Cricetulus griseus Hspe1, Heat shock protein

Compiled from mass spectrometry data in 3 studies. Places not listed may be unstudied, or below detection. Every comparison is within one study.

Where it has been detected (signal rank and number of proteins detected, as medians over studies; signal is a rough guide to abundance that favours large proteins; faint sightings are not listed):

CHO-K1 cells  rank 110 of 820 (2 studies, 26 to 200)
CHO cells  rank 290 of 1100 (1 study)

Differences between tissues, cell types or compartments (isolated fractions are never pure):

small extracellular vesicles vs microvesicles, late death phase, in Cricetulus griseus CHO-K1 cells: quantified only in EV late death (n=2)